## Candida albicans Rho GDP-dissociation inhibitor (RDI1)

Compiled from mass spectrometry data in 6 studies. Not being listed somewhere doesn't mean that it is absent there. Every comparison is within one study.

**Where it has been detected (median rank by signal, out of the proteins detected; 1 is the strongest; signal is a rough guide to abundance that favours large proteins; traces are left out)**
cultured cells  rank 390 of 3600 (3 studies, 210 to 550)
bone marrow-derived macrophages (Mus musculus with Candida albicans)  rank 790 of 9300 (1 study)

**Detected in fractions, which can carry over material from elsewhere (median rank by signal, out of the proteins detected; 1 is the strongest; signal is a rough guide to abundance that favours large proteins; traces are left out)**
biofilm, extracellular vesicles  rank 66 of 400 (1 study)
cultured cells, mitochondria  rank 580 of 2000 (1 study)

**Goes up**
Candida albicans SC5314 cells | YNB-NAG vs YNB minimal medium | 2.1× (n=4)
Candida albicans SC5314 cells | Lee medium vs YNB minimal medium | 2.6× (n=4)